**CER16 Protein ECERIFERUM 16, Arabidopsis thaliana**

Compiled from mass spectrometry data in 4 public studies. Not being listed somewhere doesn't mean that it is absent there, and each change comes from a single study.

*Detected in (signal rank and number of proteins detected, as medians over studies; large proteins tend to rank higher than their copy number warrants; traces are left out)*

* seedling [no. 3000 of 5800 (1 study)]
* cell suspension culture [no. 3400 of 4800 (1 study)]
* whole plant [no. 4900 of 8500 (2 studies, 4200 to 5600)]